CEP97 Uncharacterized protein in Gallus gallus [F1NL89]

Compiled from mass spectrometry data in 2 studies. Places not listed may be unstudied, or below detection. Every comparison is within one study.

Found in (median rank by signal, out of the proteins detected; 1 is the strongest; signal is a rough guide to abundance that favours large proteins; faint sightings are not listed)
  brain [rank 4300 of 6300 (1 study)]

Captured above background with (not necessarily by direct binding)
  anti-GFP pull-down of PCM1-GFP vs IgG control pull-down [pull-downs of centriolar satellites from sucrose gradient fractions of chicken DT40 cells expressing PCM1-GFP]: quantified only in anti-GFP PCM1 (n=5)
  anti-GFP pull-down of PCM1-GFP vs IgG control pull-down, in CEP152 knockout cells [pull-downs of centriolar satellites from sucrose gradient fractions of chicken CEP152 knockout DT40 cells expressing PCM1-GFP]: quantified only in anti-GFP PCM1 (n=3)